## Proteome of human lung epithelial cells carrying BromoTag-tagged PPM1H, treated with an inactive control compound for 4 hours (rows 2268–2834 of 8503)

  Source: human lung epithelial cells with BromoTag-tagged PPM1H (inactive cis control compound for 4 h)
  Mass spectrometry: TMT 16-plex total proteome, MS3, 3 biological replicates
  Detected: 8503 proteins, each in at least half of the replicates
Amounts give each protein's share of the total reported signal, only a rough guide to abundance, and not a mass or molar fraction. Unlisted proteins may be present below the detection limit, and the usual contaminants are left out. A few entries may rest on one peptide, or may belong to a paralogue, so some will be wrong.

gene	protein_id	abundance (ppm)
UTP15	Q8TED0	54
MAPK3	P27361	54
PWP1	Q13610	54
NUDT9	Q9BW91	54
MYO6	Q9UM54	54
ASCC3	Q8N3C0	54
HMBS	P08397	54
PLPBP	O94903	54
GIGYF2	Q6Y7W6	54
ACTBL2	Q562R1	54
PIGS	Q96S52	54
EMC8	O43402	54
ATP6V1G1	O75348	54
HRAS	P01112	54
MRPS9	P82933	54
SMARCA2	P51531	54
HEBP2	Q9Y5Z4	54
WDR18	Q9BV38	54
CRK	P46108	54
ARID1B	Q8NFD5	53
DHX29	Q7Z478	53
TMEM126A	Q9H061	53
PHF10	Q8WUB8	53
TRIP12	Q14669	53
AIFM2	Q9BRQ8	53
PTPN12	Q05209	53
FERMT2	Q96AC1	53
IDI1	Q13907	53
TBL3	Q12788	53
WDR36	Q8NI36	53
RHPN2	Q8IUC4	53
FGD6	Q6ZV73	53
TUBB8	Q3ZCM7	53
CDK12	Q9NYV4	53
NDRG3	Q9UGV2	53
B2M	P61769	53
CPSF1	Q10570	53
PGM2	Q96G03	53
DDRGK1	Q96HY6	53
PRAF2	O60831	53
PPP1CC	P36873	53
KIF4A	O95239	53
NUP37	Q8NFH4	53
BPNT1	O95861	53
CLPX	O76031	53
FMR1	Q06787	53
BCAM	P50895	53
MRPL48	Q96GC5	53
MRPS22	P82650	52
NAE1	Q13564	52
RECQL5	O94762	52
MICU1	Q9BPX6	52
GNAI1	P63096	52
PTP4A2	Q12974	52
IMUP	Q9GZP8	52
USP39	Q53GS9	52
POLR3A	O14802	52
EPN1	Q9Y6I3	52
ECI2	O75521	52
HK1	P19367	52
MRPL41	Q8IXM3	52
CD46	P15529	52
NFS1	Q9Y697	52
RBM34	P42696	52
MRPL55	Q7Z7F7	52
MRPS15	P82914	52
AP1S1	P61966	52
MTX1	Q13505	52
USP15	Q9Y4E8	52
LAS1L	Q9Y4W2	52
DRG2	P55039	52
RACGAP1	Q9H0H5	52
MAP2K4	P45985	52
GOLGA2	Q08379	52
P4HA1	P13674	52
PLOD3	O60568	52
DNPEP	Q9ULA0	52
OVCA2	Q8WZ82	52
TXNDC9	O14530	52
RAB9A	P51151	52
JAGN1	Q8N5M9	51
ELMO2	Q96JJ3	51
MTOR	P42345	51
NQO2	P16083	51
PPP1R8	Q12972	51
PFKFB2	O60825	51
AP1S3	Q96PC3	51
EMC2	Q15006	51
FNTA	P49354	51
TIGAR	Q9NQ88	51
DERL1	Q9BUN8	51
SLC16A1	P53985	51
WDR55	Q9H6Y2	51
IK	Q13123	51
MTA1	Q13330	51
HCFC1	P51610	51
PNPLA6	Q8IY17	51
PPP4R3A	Q6IN85	51
HARS2	P49590	51
ACBD3	Q9H3P7	51
MTIF2	P46199	51
PPAT	Q06203	51
SKIC3	Q6PGP7	51
KIF23	Q02241	51
TSPAN11	A1L157	51
STIM1	Q13586	51
ORMDL2	Q53FV1	51
NUMB	P49757	50
PTAR1	Q7Z6K3	50
LLPH	Q9BRT6	50
CDK11B	P21127	50
SRRM1	Q8IYB3	50
DUSP23	Q9BVJ7	50
STXBP2	Q15833	50
ARAF	P10398	50
UFC1	Q9Y3C8	50
ACY1	Q03154	50
SEL1L	Q9UBV2	50
RAB5B	P61020	50
GNS	P15586	50
RALB	P11234	50
SNAP23	O00161	50
PTK2	Q05397	50
MRPL49	Q13405	50
EIF2B5	Q13144	50
DTD1	Q8TEA8	50
TBCD	Q9BTW9	50
GMPPA	Q96IJ6	50
OSGEP	Q9NPF4	50
TRMT1L	Q7Z2T5	50
PLEKHA6	Q9Y2H5	50
ABLIM1	O14639	50
TMED1	Q13445	50
UPK1B	O75841	50
KCTD9	Q7L273	50
ABHD15	Q6UXT9	50
IRS2	Q9Y4H2	50
AKAP8	O43823	50
MAP3K20	Q9NYL2	50
TNFAIP2	Q03169	50
TMA16	Q96EY4	50
NUDCD2	Q8WVJ2	50
TMEM214	Q6NUQ4	50
RFC3	P40938	50
SDHAF3	Q9NRP4	50
NEMF	O60524	50
PDS5A	Q29RF7	49
ANAPC7	Q9UJX3	49
ALKBH1	Q13686	49
ERGIC3	Q9Y282	49
PDHX	O00330	49
LEMD3	Q9Y2U8	49
DCUN1D1	Q96GG9	49
HLA-B	P01889	49
LEO1	Q8WVC0	49
GMFB	P60983	49
CYP2S1	Q96SQ9	49
FOCAD	Q5VW36	49
NUDCD3	Q8IVD9	49
ATL2	Q8NHH9	49
YME1L1	Q96TA2	49
ZNRD2	O60232	49
MRPL50	Q8N5N7	49
PC	P11498	49
CSK	P41240	49
MBLAC2	Q68D91	49
MRPL4	Q9BYD3	49
NTHL1	P78549	49
FBXO22	Q8NEZ5	49
TXLNA	P40222	49
PLBD2	Q8NHP8	48
MPI	P34949	48
YAP1	P46937	48
BROX	Q5VW32	48
GPD1L	Q8N335	48
WBP2	Q969T9	48
ARHGAP26	Q9UNA1	48
PPP4C	P60510	48
SUPT6H	Q7KZ85	48
GOLGA7	Q7Z5G4	48
RDH14	Q9HBH5	48
TACC2	O95359	48
NUP85	Q9BW27	48
PUM1	Q14671	48
CTPS2	Q9NRF8	48
UNC13D	Q70J99	48
RBM10	P98175	48
TIMM23	O14925	48
DDX52	Q9Y2R4	48
FADS1	O60427	48
SMNDC1	O75940	48
UFL1	O94874	48
MRPL10	Q7Z7H8	48
LPCAT3	Q6P1A2	48
COASY	Q13057	48
ARL6IP1	Q15041	48
AATF	Q9NY61	48
ASS1	P00966	48
WDR77	Q9BQA1	48
CD55	P08174	48
ZPR1	O75312	48
TEX264	Q9Y6I9	48
BCAS2	O75934	48
ARFGEF2	Q9Y6D5	48
TRIO	O75962	48
SCRIB	Q14160	48
CRTAP	O75718	48
IFT27	Q9BW83	48
TOMM22	Q9NS69	48
SULT1A1	P50225	47
WDR74	Q6RFH5	47
EDC4	Q6P2E9	47
ADPGK	Q9BRR6	47
MRPL45	Q9BRJ2	47
FOXK1	P85037	47
GOLGA3	Q08378	47
CWC22	Q9HCG8	47
COX17	Q14061	47
ARFIP1	P53367	47
CCDC12	Q8WUD4	47
DHRS4	Q9BTZ2	47
TGOLN2	O43493	47
BCS1L	Q9Y276	47
SEH1L	Q96EE3	47
CCNB1	P14635	47
ALDH5A1	P51649	47
MIA2	Q96PC5	47
CYB5R1	Q9UHQ9	47
SLC39A10	Q9ULF5	47
CETN2	P41208	47
ACOT7	O00154	47
UBA5	Q9GZZ9	47
LNPEP	Q9UIQ6	47
COLGALT1	Q8NBJ5	47
XPO5	Q9HAV4	47
ISOC2	Q96AB3	47
ERI1	Q8IV48	47
GM2A	P17900	47
THUMPD3	Q9BV44	47
POFUT1	Q9H488	47
TOLLIP	Q9H0E2	47
SDF2L1	Q9HCN8	47
UBE2H	P62256	47
FTH1	P02794	47
RAB34	Q9BZG1	47
THOC5	Q13769	47
MT-ATP8	P03928	47
NAGK	Q9UJ70	47
DDX59	Q5T1V6	46
STX7	O15400	46
LIMS1	P48059	46
EML2	O95834	46
EMC7	Q9NPA0	46
CIP2A	Q8TCG1	46
AAAS	Q9NRG9	46
NENF	Q9UMX5	46
DCXR	Q7Z4W1	46
MYO15B	Q96JP2	46
EXOC4	Q96A65	46
DDX41	Q9UJV9	46
BRD4	O60885	46
MLH1	P40692	46
NRBP1	Q9UHY1	46
RP2	O75695	46
LYAR	Q9NX58	46
PELO	Q9BRX2	46
EXOSC6	Q5RKV6	46
EMC4	Q5J8M3	46
FTO	Q9C0B1	46
RPP30	P78346	46
MCMBP	Q9BTE3	46
ARSL	P51690	46
ZNF326	Q5BKZ1	46
GTF3C1	Q12789	46
OSBPL9	Q96SU4	46
LMAN2L	Q9H0V9	46
B4GALT1	P15291	46
CUL1	Q13616	46
C11orf54	Q9H0W9	46
SEC24A	O95486	46
BMS1	Q14692	46
ZC3H4	Q9UPT8	46
XIAP	P98170	46
TRIM47	Q96LD4	45
MOB4	Q9Y3A3	45
TTLL12	Q14166	45
MRPL58	Q14197	45
EPS15L1	Q9UBC2	45
PQBP1	O60828	45
PRKAA1	Q13131	45
SGPL1	O95470	45
NOP10	Q9NPE3	45
RRP8	O43159	45
GOLT1B	Q9Y3E0	45
GATD3B	A0A0B4J2D5	45
CCDC22	O60826	45
LLGL2	Q6P1M3	45
RFC2	P35250	45
RUFY1	Q96T51	45
CTR9	Q6PD62	45
TOMM34	Q15785	45
ABHD11	Q8NFV4	45
WIPI2	Q9Y4P8	45
IGBP1	P78318	45
KIFBP	Q96EK5	45
ADISSP	Q9GZN8	45
TSPAN4	O14817	45
COPG2	Q9UBF2	45
MRPL46	Q9H2W6	45
ARMC6	Q6NXE6	45
CBFB	Q13951	45
KNOP1	Q1ED39	45
PWP2	Q15269	45
MRPS35	P82673	45
ACOX1	Q15067	45
NELFB	Q8WX92	45
MRPL2	Q5T653	45
EHD4	Q9H223	44
EXOSC8	Q96B26	44
FIP1L1	Q6UN15	44
KPNA1	P52294	44
AKT1S1	Q96B36	44
MBOAT7	Q96N66	44
DIMT1	Q9UNQ2	44
CASP8	Q14790	44
PALS2	Q9NZW5	44
ARIH1	Q9Y4X5	44
HIP1R	O75146	44
XAB2	Q9HCS7	44
ATP6V1H	Q9UI12	44
MIPEP	Q99797	44
SART1	O43290	44
COX7C	P15954	44
UBE3A	Q05086	44
ARFIP2	P53365	44
SRA1	Q9HD15	44
TMT1B	Q6UX53	44
NUP50	Q9UKX7	44
ABCF3	Q9NUQ8	44
GNA11	P29992	44
CHCHD2	Q9Y6H1	44
NUP88	Q99567	44
APOL2	Q9BQE5	44
SH3GLB1	Q9Y371	44
MMAB	Q96EY8	44
TRIR	Q9BQ61	44
DLGAP4	Q9Y2H0	44
MRPL16	Q9NX20	44
MRPL30	Q8TCC3	43
MARS2	Q96GW9	43
MDP1	Q86V88	43
COPS7B	Q9H9Q2	43
EPB41L2	O43491	43
TOMM7	Q9P0U1	43
POLR2C	P19387	43
IQGAP3	Q86VI3	43
UBE2K	P61086	43
PPP2R5E	Q16537	43
PLGRKT	Q9HBL7	43
MSTO1	Q9BUK6	43
SLC25A4	P12235	43
MVD	P53602	43
HAT1	O14929	43
CRKL	P46109	43
PRKCI	P41743	43
ATP6V1C1	P21283	43
MRM1	Q6IN84	43
OCLN	Q16625	43
MAN2A1	Q16706	43
STRN	O43815	43
SYPL1	Q16563	43
ITPRID2	P28290	43
UBQLN4	Q9NRR5	43
NFU1	Q9UMS0	43
UBE2R2	Q712K3	43
DPF2	Q92785	43
PM20D2	Q8IYS1	42
PPP4R1	Q8TF05	42
NRDE2	Q9H7Z3	42
NDUFAF3	Q9BU61	42
CMTR1	Q8N1G2	42
HMGN4	O00479	42
WDR33	Q9C0J8	42
FNTB	P49356	42
TP53I11	O14683	42
GTF2B	Q00403	42
GCC1	Q96CN9	42
NDUFA11	Q86Y39	42
OGA	O60502	42
COA7	Q96BR5	42
SEPTIN8	Q92599	42
CISD1	Q9NZ45	42
SBNO1	A3KN83	42
PLAUR	Q03405	42
GABPA	Q06546	42
RBM22	Q9NW64	42
EFL1	Q7Z2Z2	42
PPM1A	P35813	42
FAH	P16930	42
VRK1	Q99986	42
APP	P05067	42
TMEM167A	Q8TBQ9	42
HSPA14	Q0VDF9	42
CDC27	P30260	42
LAMTOR3	Q9UHA4	42
THOC1	Q96FV9	42
GALK2	Q01415	42
UBR5	O95071	42
CTSA	P10619	42
MARCHF5	Q9NX47	42
FANCI	Q9NVI1	42
PAM16	Q9Y3D7	42
GPHN	Q9NQX3	42
RNF40	O75150	41
PIGT	Q969N2	41
ADD1	P35611	41
LDAH	Q9H6V9	41
CLCC1	Q96S66	41
CTCF	P49711	41
PRP4K	Q13523	41
SPG21	Q9NZD8	41
LYN	P07948	41
ABCB7	O75027	41
TAX1BP3	O14907	41
TGFBI	Q15582	41
VMP1	Q96GC9	41
RAVER1	Q8IY67	41
ABR	Q12979	41
AGL	P35573	41
FASTKD2	Q9NYY8	41
CAMK2G	Q13555	41
PPIG	Q13427	41
EIF2B4	Q9UI10	41
NMD3	Q96D46	41
STAMBP	O95630	41
DMAC2L	Q99766	41
CDK5	Q00535	41
PCID2	Q5JVF3	41
AGMAT	Q9BSE5	41
SLC35A4	L0R6Q1	41
POLR1G	O15446	41
GNL2	Q13823	41
DNAJB12	Q9NXW2	41
RFC5	P40937	41
NLE1	Q9NVX2	41
DAG1	Q14118	41
DCUN1D5	Q9BTE7	41
PRPF4	O43172	41
CDC23	Q9UJX2	41
GNE	Q9Y223	41
UBR7	Q8N806	41
RELA	Q04206	41
SUN1	O94901	41
CARHSP1	Q9Y2V2	40
PRRC2C	Q9Y520	40
RABGGTA	Q92696	40
CCDC43	Q96MW1	40
HELLS	Q9NRZ9	40
PPP1R2	P41236	40
USP3	Q9Y6I4	40
SRPRA	P08240	40
RFT1	Q96AA3	40
HPGD	P15428	40
ANKHD1	Q8IWZ3	40
ACSL1	P33121	40
PPP6R3	Q5H9R7	40
KMT2C	Q8NEZ4	40
CWF19L1	Q69YN2	40
CDK2	P24941	40
EHBP1	Q8NDI1	40
SEPHS1	P49903	40
ZRANB2	O95218	40
FHOD1	Q9Y613	40
DDAH1	O94760	40
DOCK5	Q9H7D0	40
POLD2	P49005	40
NUDT19	A8MXV4	40
TK1	P04183	40
CST3	P01034	40
IMPDH1	P20839	40
MRPL21	Q7Z2W9	40
DCTD	P32321	40
RABGGTB	P53611	40
NOP53	Q9NZM5	40
RDH13	Q8NBN7	40
SYVN1	Q86TM6	40
MRPL32	Q9BYC8	40
DHX37	Q8IY37	40
GEMIN4	P57678	40
TMEM70	Q9BUB7	40
TSR1	Q2NL82	40
SCCPDH	Q8NBX0	40
PITPNA	Q00169	40
RNASEH2A	O75792	40
CEACAM5	P06731	40
NOL7	Q9UMY1	40
RPA2	P15927	40
IRGQ	Q8WZA9	40
TERF2IP	Q9NYB0	40
NUP153	P49790	40
IGF2R	P11717	39
ELP1	O95163	39
QKI	Q96PU8	39
BID	P55957	39
NSA2	O95478	39
MMS19	Q96T76	39
SLC4A1AP	Q9BWU0	39
TSPAN14	Q8NG11	39
WNK1	Q9H4A3	39
ARL6IP4	Q66PJ3	39
CDA	P32320	39
UTP18	Q9Y5J1	39
MRPS24	Q96EL2	39
STXBP3	O00186	39
SMARCC1	Q92922	39
EXOC7	Q9UPT5	39
WASH3P	C4AMC7	39
FAF1	Q9UNN5	39
PSMG2	Q969U7	39
DNTTIP2	Q5QJE6	39
ATP13A1	Q9HD20	39
C3	P01024	39
CHMP4A	Q9BY43	39
SUPV3L1	Q8IYB8	39
IMP3	Q9NV31	39
AQR	O60306	39
ITPR3	Q14573	39
HMMR	O75330	39
GPC1	P35052	39
NOB1	Q9ULX3	39
IMP4	Q96G21	39
NT5DC3	Q86UY8	39
LARP4	Q71RC2	39
ZNF609	O15014	39
THOC6	Q86W42	39
SPAG7	O75391	39
PCYT1A	P49585	39
ERAL1	O75616	39
MACROH2A2	Q9P0M6	39
UBE2T	Q9NPD8	39
GALNT11	Q8NCW6	39
CARS2	Q9HA77	39
DECR2	Q9NUI1	39
RTF2	Q9BY42	39
NEK9	Q8TD19	39
GATAD2B	Q8WXI9	39
HMGA2	P52926	39
TTC19	Q6DKK2	39
FAM98C	Q17RN3	39
RPA3	P35244	39
STAM	Q92783	39
JMJD6	Q6NYC1	39
KLC2	Q9H0B6	39
UACA	Q9BZF9	39
PATL1	Q86TB9	39
SNAP29	O95721	38
PXN	P49023	38
ANKFY1	Q9P2R3	38
PSPH	P78330	38
ERLEC1	Q96DZ1	38
PPIL3	Q9H2H8	38
PAPOLA	P51003	38
DCBLD2	Q96PD2	38
POTEJ	P0CG39	38
RNF20	Q5VTR2	38
FLOT2	Q14254	38
EXOC6B	Q9Y2D4	38